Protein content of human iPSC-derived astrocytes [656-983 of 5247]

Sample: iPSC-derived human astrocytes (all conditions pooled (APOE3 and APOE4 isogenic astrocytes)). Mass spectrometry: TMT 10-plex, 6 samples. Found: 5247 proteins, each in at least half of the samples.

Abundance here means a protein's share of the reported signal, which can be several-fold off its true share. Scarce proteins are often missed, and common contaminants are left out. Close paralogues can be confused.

| rank | gene name | description | share (%) |
| --- | --- | --- | --- |
| 656 | PFKM | ATP-dependent 6-phosphofructokinase, muscle type | 0.026 |
| 657 | MT-CO2 | Cytochrome c oxidase subunit 2 | 0.026 |
| 658 | USP9X | Ubiquitin carboxyl-terminal hydrolase 9X | 0.026 |
| 659 | AARS1 | Alanine--tRNA ligase, cytoplasmic | 0.026 |
| 660 | KIDINS220 | Kinase D-interacting substrate of 220 kDa | 0.026 |
| 661 | RMDN1 | Regulator of microtubule dynamics protein 1 | 0.026 |
| 662 | HIBADH | 3-hydroxyisobutyrate dehydrogenase, mitochondrial | 0.026 |
| 663 | S100A13 | Protein S100-A13 | 0.026 |
| 664 | TOMM70 | Mitochondrial import receptor subunit TOM70 | 0.026 |
| 665 | ALDH1B1 | Aldehyde dehydrogenase X, mitochondrial | 0.026 |
| 666 | G6PD | Glucose-6-phosphate 1-dehydrogenase | 0.026 |
| 667 | PIPOX | Peroxisomal sarcosine oxidase | 0.025 |
| 668 | AGPS | Alkyldihydroxyacetonephosphate synthase, peroxisomal | 0.025 |
| 669 | C4A | Complement C4-A | 0.025 |
| 670 | FDXR | NADPH:adrenodoxin oxidoreductase, mitochondrial | 0.025 |
| 671 | RPS11 | Small ribosomal subunit protein uS17 | 0.025 |
| 672 | ELAVL1 | ELAV-like protein 1 | 0.025 |
| 673 | CASK | Peripheral plasma membrane protein CASK | 0.025 |
| 674 | AK1 | Adenylate kinase isoenzyme 1 | 0.025 |
| 675 | EIF2S2 | Eukaryotic translation initiation factor 2 subunit 2 | 0.025 |
| 676 | GDI1 | Rab GDP dissociation inhibitor alpha | 0.025 |
| 677 | ACADSB | Short/branched chain specific acyl-CoA dehydrogenase, mitochondrial | 0.025 |
| 678 | GATM | Glycine amidinotransferase, mitochondrial | 0.025 |
| 679 | CYFIP1 | Cytoplasmic FMR1-interacting protein 1 | 0.025 |
| 680 | H1-10 | Histone H1.10 | 0.025 |
| 681 | OAT | Ornithine aminotransferase, mitochondrial | 0.025 |
| 682 | RAB5C | Ras-related protein Rab-5C | 0.025 |
| 683 | THRAP3 | Thyroid hormone receptor-associated protein 3 | 0.025 |
| 684 | HM13 | Signal peptide peptidase | 0.025 |
| 685 | RPL29 | Large ribosomal subunit protein eL29 | 0.025 |
| 686 | DHRS7 | Dehydrogenase/reductase SDR family member 7 | 0.025 |
| 687 | AP2M1 | AP-2 complex subunit mu | 0.025 |
| 688 | HKDC1 | Hexokinase HKDC1 | 0.025 |
| 689 | RAB9A | Ras-related protein Rab-9A | 0.024 |
| 690 | SNRPD2 | Small nuclear ribonucleoprotein Sm D2 | 0.024 |
| 691 | SRP54 | Signal recognition particle subunit SRP54 | 0.024 |
| 692 | XRN2 | 5'-3' exoribonuclease 2 | 0.024 |
| 693 | RSL1D1 | Ribosomal L1 domain-containing protein 1 | 0.024 |
| 694 | MYO6 | Unconventional myosin-VI | 0.024 |
| 695 | PFKP | ATP-dependent 6-phosphofructokinase, platelet type | 0.024 |
| 696 | XPO1 | Exportin-1 | 0.024 |
| 697 | XPR1 | Solute carrier family 53 member 1 | 0.024 |
| 698 | SCFD1 | Sec1 family domain-containing protein 1 | 0.024 |
| 699 | NDUFA4 | Cytochrome c oxidase subunit NDUFA4 | 0.024 |
| 700 | RPL17 | Large ribosomal subunit protein uL22 | 0.024 |
| 701 | NSF | Vesicle-fusing ATPase | 0.024 |
| 702 | MCCC1 | Methylcrotonoyl-CoA carboxylase subunit alpha, mitochondrial | 0.024 |
| 703 | PTGES2 | Prostaglandin E synthase 2 | 0.024 |
| 704 | ATP5MG | ATP synthase F(0) complex subunit g, mitochondrial | 0.024 |
| 705 | HNRNPUL1 | Heterogeneous nuclear ribonucleoprotein U-like protein 1 | 0.024 |
| 706 | EPDR1 | Mammalian ependymin-related protein 1 | 0.024 |
| 707 | DYNLL1 | Dynein light chain 1, cytoplasmic | 0.024 |
| 708 | PMPCB | Mitochondrial-processing peptidase subunit beta | 0.024 |
| 709 | H2AZ2/H2AZ1 | Histone H2A.V | 0.024 |
| 710 | EMC1 | ER membrane protein complex subunit 1 | 0.024 |
| 711 | IDH3B | Isocitrate dehydrogenase [NAD] subunit beta, mitochondrial | 0.024 |
| 712 | PODXL | Podocalyxin | 0.024 |
| 713 | LARS1 | Leucine--tRNA ligase, cytoplasmic | 0.024 |
| 714 | SRP14 | Signal recognition particle 14 kDa protein | 0.024 |
| 715 | MAPRE1 | Microtubule-associated protein RP/EB family member 1 | 0.024 |
| 716 | SEC63 | Translocation protein SEC63 homolog | 0.023 |
| 717 | TPPP3 | Tubulin polymerization-promoting protein family member 3 | 0.023 |
| 718 | KARS1 | Lysine--tRNA ligase | 0.023 |
| 719 | VPS13C | Intermembrane lipid transfer protein VPS13C | 0.023 |
| 720 | CHD4 | Chromodomain-helicase-DNA-binding protein 4 | 0.023 |
| 721 | DDX21 | Nucleolar RNA helicase 2 | 0.023 |
| 722 | SUGP2 | SURP and G-patch domain-containing protein 2 | 0.023 |
| 723 | IARS1 | Isoleucine--tRNA ligase, cytoplasmic | 0.023 |
| 724 | PSMD11 | 26S proteasome non-ATPase regulatory subunit 11 | 0.023 |
| 725 | RPS12 | Small ribosomal subunit protein eS12 | 0.023 |
| 726 | COL11A1 | Collagen alpha-1(XI) chain | 0.023 |
| 727 | HMGB1 | High mobility group protein B1 | 0.023 |
| 728 | RPS8 | Small ribosomal subunit protein eS8 | 0.023 |
| 729 | SEC61A1 | Protein transport protein Sec61 subunit alpha isoform 1 | 0.023 |
| 730 | SRSF1 | Serine/arginine-rich splicing factor 1 | 0.023 |
| 731 | RPS18 | Small ribosomal subunit protein uS13 | 0.023 |
| 732 | RPS17 | Small ribosomal subunit protein eS17 | 0.023 |
| 733 | SQOR | Sulfide:quinone oxidoreductase, mitochondrial | 0.023 |
| 734 | RPL32 | Large ribosomal subunit protein eL32 | 0.023 |
| 735 | STMN1 | Stathmin | 0.023 |
| 736 | TM9SF2 | Transmembrane 9 superfamily member 2 | 0.023 |
| 737 | LAMB2 | Laminin subunit beta-2 | 0.023 |
| 738 | ITGB8 | Integrin beta-8 | 0.023 |
| 739 | APEX1 | DNA repair nuclease/redox regulator APEX1 | 0.023 |
| 740 | ARSA | Arylsulfatase A | 0.023 |
| 741 | PSMB2 | Proteasome subunit beta type-2 | 0.023 |
| 742 | HSPH1 | Heat shock protein 105 kDa | 0.023 |
| 743 | ZMPSTE24 | CAAX prenyl protease 1 homolog | 0.023 |
| 744 | CORO1C | Coronin-1C | 0.023 |
| 745 | FUBP1 | Far upstream element-binding protein 1 | 0.022 |
| 746 | EIF5A/EIF5AL1 | Eukaryotic translation initiation factor 5A-1 | 0.022 |
| 747 | GET3 | ATPase GET3 | 0.022 |
| 748 | CBX3 | Chromobox protein homolog 3 | 0.022 |
| 749 | CBX5 | Chromobox protein homolog 5 | 0.022 |
| 750 | CAPZA2 | F-actin-capping protein subunit alpha-2 | 0.022 |
| 751 | DCXR | L-xylulose reductase | 0.022 |
| 752 | DDX23 | Probable ATP-dependent RNA helicase DDX23 | 0.022 |
| 753 | PNPT1 | Polyribonucleotide nucleotidyltransferase 1, mitochondrial | 0.022 |
| 754 | RPL9 | Large ribosomal subunit protein uL6 | 0.022 |
| 755 | COX5A | Cytochrome c oxidase subunit 5A, mitochondrial | 0.022 |
| 756 | MAOA | Amine oxidase [flavin-containing] A | 0.022 |
| 757 | TMPO | Lamina-associated polypeptide 2, isoforms beta/gamma | 0.022 |
| 758 | TOMM22 | Mitochondrial import receptor subunit TOM22 homolog | 0.022 |
| 759 | UGP2 | UTP--glucose-1-phosphate uridylyltransferase | 0.022 |
| 760 | NCEH1 | Neutral cholesterol ester hydrolase 1 | 0.022 |
| 761 | ARMC10 | Armadillo repeat-containing protein 10 | 0.022 |
| 762 | DYNC1LI2 | Cytoplasmic dynein 1 light intermediate chain 2 | 0.022 |
| 763 | MARS1 | Methionine--tRNA ligase, cytoplasmic | 0.022 |
| 764 | ATP6V1B2 | V-type proton ATPase subunit B, brain isoform | 0.022 |
| 765 | RAI14 | Ankycorbin | 0.022 |
| 766 | MRPL1 | Large ribosomal subunit protein uL1m | 0.022 |
| 767 | PDPR | Pyruvate dehydrogenase phosphatase regulatory subunit, mitochondrial | 0.022 |
| 768 | RAB5B | Ras-related protein Rab-5B | 0.022 |
| 769 | PGD | 6-phosphogluconate dehydrogenase, decarboxylating | 0.022 |
| 770 | MYO1B | Unconventional myosin-Ib | 0.022 |
| 771 | COX7C | Cytochrome c oxidase subunit 7C, mitochondrial | 0.022 |
| 772 | ANK2 | Ankyrin-2 | 0.022 |
| 773 | SRRM2 | Serine/arginine repetitive matrix protein 2 | 0.022 |
| 774 | EMD | Emerin | 0.022 |
| 775 | RDH11 | Retinol dehydrogenase 11 | 0.022 |
| 776 | MARCKSL1 | MARCKS-related protein | 0.022 |
| 777 | PSMC6 | 26S proteasome regulatory subunit 10B | 0.022 |
| 778 | TRA2B | Transformer-2 protein homolog beta | 0.022 |
| 779 | VPS35 | Vacuolar protein sorting-associated protein 35 | 0.021 |
| 780 | PDLIM5 | PDZ and LIM domain protein 5 | 0.021 |
| 781 | PNN | Pinin | 0.021 |
| 782 | QKI | KH domain-containing RNA-binding protein QKI | 0.021 |
| 783 | HINT2 | Adenosine 5'-monophosphoramidase HINT2 | 0.021 |
| 784 | SYMPK | Symplekin | 0.021 |
| 785 | CNPY3 | Protein canopy homolog 3 | 0.021 |
| 786 | PRKCA | Protein kinase C alpha type | 0.021 |
| 787 | RBM14 | RNA-binding protein 14 | 0.021 |
| 788 | NIPSNAP3A | Protein NipSnap homolog 3A | 0.021 |
| 789 | CBR1 | Carbonyl reductase [NADPH] 1 | 0.021 |
| 790 | B2M | Beta-2-microglobulin | 0.021 |
| 791 | SMC3 | Structural maintenance of chromosomes protein 3 | 0.021 |
| 792 | PICALM | Phosphatidylinositol-binding clathrin assembly protein | 0.021 |
| 793 | PA2G4 | Proliferation-associated protein 2G4 | 0.021 |
| 794 | TAF15 | TATA-binding protein-associated factor 2N | 0.021 |
| 795 | SARNP | SAP domain-containing ribonucleoprotein | 0.021 |
| 796 | SRSF3 | Serine/arginine-rich splicing factor 3 | 0.021 |
| 797 | API5 | Apoptosis inhibitor 5 | 0.021 |
| 798 | COPB1 | Coatomer subunit beta | 0.021 |
| 799 | FARSB | Phenylalanine--tRNA ligase beta subunit | 0.021 |
| 800 | NID1 | Nidogen-1 | 0.021 |
| 801 | PAICS | Bifunctional phosphoribosylaminoimidazole carboxylase/phosphoribosylaminoimidazole succinocarboxamide synthetase | 0.021 |
| 802 | SNCA | Alpha-synuclein | 0.021 |
| 803 | GNA13 | Guanine nucleotide-binding protein subunit alpha-13 | 0.021 |
| 804 | BMP1 | Bone morphogenetic protein 1 | 0.021 |
| 805 | TSFM | Elongation factor Ts, mitochondrial | 0.021 |
| 806 | RMDN3 | Regulator of microtubule dynamics protein 3 | 0.021 |
| 807 | WDR1 | WD repeat-containing protein 1 | 0.021 |
| 808 | GCN1 | Stalled ribosome sensor GCN1 | 0.021 |
| 809 | RCC1 | Regulator of chromosome condensation | 0.021 |
| 810 | GALNT2 | Polypeptide N-acetylgalactosaminyltransferase 2 | 0.021 |
| 811 | QARS1 | Glutamine--tRNA ligase | 0.02 |
| 812 | CCAR1 | Cell division cycle and apoptosis regulator protein 1 | 0.02 |
| 813 | CAPN1 | Calpain-1 catalytic subunit | 0.02 |
| 814 | SPECC1 | Cytospin-B | 0.02 |
| 815 | MDH1 | Malate dehydrogenase, cytoplasmic | 0.02 |
| 816 | TECR | Very-long-chain enoyl-CoA reductase | 0.02 |
| 817 | MYBBP1A | Myb-binding protein 1A | 0.02 |
| 818 | SLC25A24 | Mitochondrial adenyl nucleotide antiporter SLC25A24 | 0.02 |
| 819 | GPX1 | Glutathione peroxidase 1 | 0.02 |
| 820 | S100A10 | Protein S100-A10 | 0.02 |
| 821 | GFM1 | Elongation factor G, mitochondrial | 0.02 |
| 822 | EEF1D | Elongation factor 1-delta | 0.02 |
| 823 | PSMA5 | Proteasome subunit alpha type-5 | 0.02 |
| 824 | TAGLN3 | Transgelin-3 | 0.02 |
| 825 | ARPC5 | Actin-related protein 2/3 complex subunit 5 | 0.02 |
| 826 | HDGF | Hepatoma-derived growth factor | 0.02 |
| 827 | TUBB3 | Tubulin beta-3 chain | 0.02 |
| 828 | RACK1 | Small ribosomal subunit protein RACK1 | 0.02 |
| 829 | SRP68 | Signal recognition particle subunit SRP68 | 0.02 |
| 830 | HARS1 | Histidine--tRNA ligase, cytoplasmic | 0.02 |
| 831 | PEBP1 | Phosphatidylethanolamine-binding protein 1 | 0.02 |
| 832 | PRXL2A | Peroxiredoxin-like 2A | 0.02 |
| 833 | POFUT1 | GDP-fucose protein O-fucosyltransferase 1 | 0.02 |
| 834 | DAG1 | Dystroglycan 1 | 0.02 |
| 835 | DBT | Lipoamide acyltransferase component of branched-chain alpha-keto acid dehydrogenase complex, mitochondrial | 0.02 |
| 836 | LIN7C | Protein lin-7 homolog C | 0.02 |
| 837 | SMARCA5 | SWI/SNF-related matrix-associated actin-dependent regulator of chromatin subfamily A member 5 | 0.02 |
| 838 | ENAH | Protein enabled homolog | 0.02 |
| 839 | RANGAP1 | Ran GTPase-activating protein 1 | 0.02 |
| 840 | SORBS2 | Sorbin and SH3 domain-containing protein 2 | 0.02 |
| 841 | RAB18 | Ras-related protein Rab-18 | 0.02 |
| 842 | ACOX3 | Peroxisomal acyl-coenzyme A oxidase 3 | 0.02 |
| 843 | G3BP1 | Ras GTPase-activating protein-binding protein 1 | 0.02 |
| 844 | ILVBL | 2-hydroxyacyl-CoA lyase 2 | 0.02 |
| 845 | NUP155 | Nuclear pore complex protein Nup155 | 0.02 |
| 846 | TXN | Thioredoxin | 0.02 |
| 847 | MESD | LRP chaperone MESD | 0.02 |
| 848 | CDC5L | Cell division cycle 5-like protein | 0.019 |
| 849 | LAMTOR1 | Ragulator complex protein LAMTOR1 | 0.019 |
| 850 | YARS1 | Tyrosine--tRNA ligase, cytoplasmic | 0.019 |
| 851 | GART | Trifunctional purine biosynthetic protein adenosine-3 | 0.019 |
| 852 | NAGA | Alpha-N-acetylgalactosaminidase | 0.019 |
| 853 | NAGLU | Alpha-N-acetylglucosaminidase | 0.019 |
| 854 | PSMD3 | 26S proteasome non-ATPase regulatory subunit 3 | 0.019 |
| 855 | DNAJC3 | DnaJ homolog subfamily C member 3 | 0.019 |
| 856 | OSMR | Oncostatin-M-specific receptor subunit beta | 0.019 |
| 857 | ATAD1 | Outer mitochondrial transmembrane helix translocase | 0.019 |
| 858 | CD74 | HLA class II histocompatibility antigen gamma chain | 0.019 |
| 859 | ACTR2 | Actin-related protein 2 | 0.019 |
| 860 | PSMC1 | 26S proteasome regulatory subunit 4 | 0.019 |
| 861 | LMAN2 | Vesicular integral-membrane protein VIP36 | 0.019 |
| 862 | HNRNPF | Heterogeneous nuclear ribonucleoprotein F | 0.019 |
| 863 | PSMD6 | 26S proteasome non-ATPase regulatory subunit 6 | 0.019 |
| 864 | ARL3 | ADP-ribosylation factor-like protein 3 | 0.019 |
| 865 | SDHA | Succinate dehydrogenase [ubiquinone] flavoprotein subunit, mitochondrial | 0.019 |
| 866 | CCDC47 | PAT complex subunit CCDC47 | 0.019 |
| 867 | CHCHD3 | MICOS complex subunit MIC19 | 0.019 |
| 868 | YWHAQ | 14-3-3 protein theta | 0.019 |
| 869 | DMD | Dystrophin | 0.019 |
| 870 | MRPS31 | Small ribosomal subunit protein mS31 | 0.019 |
| 871 | RPS15 | Small ribosomal subunit protein uS19 | 0.019 |
| 872 | CORO1B | Coronin-1B | 0.019 |
| 873 | BZW1 | eIF5-mimic protein 2 | 0.019 |
| 874 | PHGDH | D-3-phosphoglycerate dehydrogenase | 0.019 |
| 875 | ATP6V1E1 | V-type proton ATPase subunit E 1 | 0.019 |
| 876 | COL6A1 | Collagen alpha-1(VI) chain | 0.019 |
| 877 | PTCD3 | Small ribosomal subunit protein mS39 | 0.019 |
| 878 | COX6B1 | Cytochrome c oxidase subunit 6B1 | 0.019 |
| 879 | CPS1 | Carbamoyl-phosphate synthase [ammonia], mitochondrial | 0.019 |
| 880 | FKRP | Ribitol 5-phosphate transferase FKRP | 0.018 |
| 881 | ACADS | Short-chain specific acyl-CoA dehydrogenase, mitochondrial | 0.018 |
| 882 | PSME1 | Proteasome activator complex subunit 1 | 0.018 |
| 883 | GSPT1 | Eukaryotic peptide chain release factor GTP-binding subunit ERF3A | 0.018 |
| 884 | CLPX | ATP-dependent clpX-like chaperone, mitochondrial | 0.018 |
| 885 | NCKAP1 | Nck-associated protein 1 | 0.018 |
| 886 | CD59 | CD59 glycoprotein | 0.018 |
| 887 | ANXA4 | Annexin A4 | 0.018 |
| 888 | RAD50 | DNA repair protein RAD50 | 0.018 |
| 889 | NADK2 | NAD kinase 2, mitochondrial | 0.018 |
| 890 | LAMP2 | Lysosome-associated membrane glycoprotein 2 | 0.018 |
| 891 | SLC16A1 | Monocarboxylate transporter 1 | 0.018 |
| 892 | CRTAP | Cartilage-associated protein | 0.018 |
| 893 | NDUFAB1 | Acyl carrier protein, mitochondrial | 0.018 |
| 894 | MAN2B1 | Lysosomal alpha-mannosidase | 0.018 |
| 895 | RAB5A | Ras-related protein Rab-5A | 0.018 |
| 896 | CIRBP | Cold-inducible RNA-binding protein | 0.018 |
| 897 | PTGFRN | Prostaglandin F2 receptor negative regulator | 0.018 |
| 898 | SLC7A5 | Large neutral amino acids transporter small subunit 1 | 0.018 |
| 899 | SRRT | Serrate RNA effector molecule homolog | 0.018 |
| 900 | ISOC2 | Isochorismatase domain-containing protein 2 | 0.018 |
| 901 | SCRN1 | Secernin-1 | 0.018 |
| 902 | ADD3 | Gamma-adducin | 0.018 |
| 903 | NCSTN | Nicastrin | 0.018 |
| 904 | SIAE | Sialate O-acetylesterase | 0.018 |
| 905 | ABCB7 | Iron-sulfur clusters transporter ABCB7, mitochondrial | 0.018 |
| 906 | NUDC | Nuclear migration protein nudC | 0.018 |
| 907 | CADM3 | Cell adhesion molecule 3 | 0.018 |
| 908 | SMCHD1 | Structural maintenance of chromosomes flexible hinge domain-containing protein 1 | 0.018 |
| 909 | M6PR | Cation-dependent mannose-6-phosphate receptor | 0.018 |
| 910 | TICAM2/TMED7 | TIR domain-containing adapter molecule 2 | 0.018 |
| 911 | EIF3A | Eukaryotic translation initiation factor 3 subunit A | 0.018 |
| 912 | RPL21 | Large ribosomal subunit protein eL21 | 0.018 |
| 913 | PDIA5 | Protein disulfide-isomerase A5 | 0.018 |
| 914 | KRT18 | Keratin, type I cytoskeletal 18 | 0.018 |
| 915 | DKC1 | H/ACA ribonucleoprotein complex subunit DKC1 | 0.018 |
| 916 | PRAF2 | PRA1 family protein 2 | 0.018 |
| 917 | GLRX5 | Glutaredoxin-related protein 5, mitochondrial | 0.017 |
| 918 | SAMHD1 | Deoxynucleoside triphosphate triphosphohydrolase SAMHD1 | 0.017 |
| 919 | PPIF | Peptidyl-prolyl cis-trans isomerase F, mitochondrial | 0.017 |
| 920 | PSMC4 | 26S proteasome regulatory subunit 6B | 0.017 |
| 921 | CXADR | Coxsackievirus and adenovirus receptor | 0.017 |
| 922 | SULF2 | Extracellular sulfatase Sulf-2 | 0.017 |
| 923 | CDK5RAP3 | CDK5 regulatory subunit-associated protein 3 | 0.017 |
| 924 | ACOT7 | Cytosolic acyl coenzyme A thioester hydrolase | 0.017 |
| 925 | RAD23B | UV excision repair protein RAD23 homolog B | 0.017 |
| 926 | DYNC1I2 | Cytoplasmic dynein 1 intermediate chain 2 | 0.017 |
| 927 | RPL23A | Large ribosomal subunit protein uL23 | 0.017 |
| 928 | SNRPN/SNRPB | Small nuclear ribonucleoprotein-associated protein N | 0.017 |
| 929 | ERBIN | Erbin | 0.017 |
| 930 | RRAS | Ras-related protein R-Ras | 0.017 |
| 931 | DARS2 | Aspartate--tRNA ligase, mitochondrial | 0.017 |
| 932 | SLC12A2 | Solute carrier family 12 member 2 | 0.017 |
| 933 | SNRPA | U1 small nuclear ribonucleoprotein A | 0.017 |
| 934 | IFITM3/IFITM2/IFITM1 | Interferon-induced transmembrane protein 3 | 0.017 |
| 935 | AK4 | Adenylate kinase 4, mitochondrial | 0.017 |
| 936 | FMNL2 | Formin-like protein 2 | 0.017 |
| 937 | SPATA20 | Spermatogenesis-associated protein 20 | 0.017 |
| 938 | SARS1 | Serine--tRNA ligase, cytoplasmic | 0.017 |
| 939 | PLD3 | 5'-3' exonuclease PLD3 | 0.017 |
| 940 | STOM | Stomatin | 0.017 |
| 941 | NT5DC2 | 5'-nucleotidase domain-containing protein 2 | 0.017 |
| 942 | TOR1AIP1 | Torsin-1A-interacting protein 1 | 0.017 |
| 943 | NLN | Neurolysin, mitochondrial | 0.017 |
| 944 | DNAJA2 | DnaJ homolog subfamily A member 2 | 0.017 |
| 945 | SEC61B | Protein transport protein Sec61 subunit beta | 0.017 |
| 946 | TRMT10C | tRNA methyltransferase 10 homolog C | 0.017 |
| 947 | OLA1 | Obg-like ATPase 1 | 0.017 |
| 948 | P3H1 | Prolyl 3-hydroxylase 1 | 0.017 |
| 949 | TMT1A | Thiol S-methyltransferase TMT1A | 0.017 |
| 950 | AHCY | Adenosylhomocysteinase | 0.017 |
| 951 | RETSAT | All-trans-retinol 13,14-reductase | 0.017 |
| 952 | UBE2N/UBE2NL | Ubiquitin-conjugating enzyme E2 N | 0.017 |
| 953 | SEC31A | Protein transport protein Sec31A | 0.017 |
| 954 | COX7A2 | Cytochrome c oxidase subunit 7A2, mitochondrial | 0.017 |
| 955 | RBM25 | RNA-binding protein 25 | 0.017 |
| 956 | DCLK2 | Serine/threonine-protein kinase DCLK2 | 0.017 |
| 957 | LMF2 | Lipase maturation factor 2 | 0.017 |
| 958 | GOLGA2 | Golgin subfamily A member 2 | 0.017 |
| 959 | PLIN3 | Perilipin-3 | 0.017 |
| 960 | STT3A | Dolichyl-diphosphooligosaccharide--protein glycosyltransferase subunit STT3A | 0.017 |
| 961 | GARS1 | Glycine--tRNA ligase | 0.017 |
| 962 | NUP93 | Nuclear pore complex protein Nup93 | 0.017 |
| 963 | LASP1 | LIM and SH3 domain protein 1 | 0.017 |
| 964 | ALYREF | THO complex subunit 4 | 0.017 |
| 965 | EIF5B | Eukaryotic translation initiation factor 5B | 0.017 |
| 966 | RECQL | ATP-dependent DNA helicase Q1 | 0.017 |
| 967 | DHCR7 | 7-dehydrocholesterol reductase | 0.017 |
| 968 | ST13/ST13P5/ST13P4 | Hsc70-interacting protein | 0.016 |
| 969 | RPL22 | Large ribosomal subunit protein eL22 | 0.016 |
| 970 | SSR1 | Translocon-associated protein subunit alpha | 0.016 |
| 971 | ME1 | NADP-dependent malic enzyme | 0.016 |
| 972 | PCMT1 | Protein-L-isoaspartate(D-aspartate) O-methyltransferase | 0.016 |
| 973 | LARS2 | Leucine--tRNA ligase, mitochondrial | 0.016 |
| 974 | CPOX | Oxygen-dependent coproporphyrinogen-III oxidase, mitochondrial | 0.016 |
| 975 | CAV1 | Caveolin-1 | 0.016 |
| 976 | RPL26/RPL26L1 | Large ribosomal subunit protein uL24 | 0.016 |
| 977 | MVP | Major vault protein | 0.016 |
| 978 | SAP18 | Histone deacetylase complex subunit SAP18 | 0.016 |
| 979 | SRI | Sorcin | 0.016 |
| 980 | NUP214 | Nuclear pore complex protein Nup214 | 0.016 |
| 981 | SURF4 | Surfeit locus protein 4 | 0.016 |
| 982 | MSI1 | RNA-binding protein Musashi homolog 1 | 0.016 |
| 983 | SNX3 | Sorting nexin-3 | 0.016 |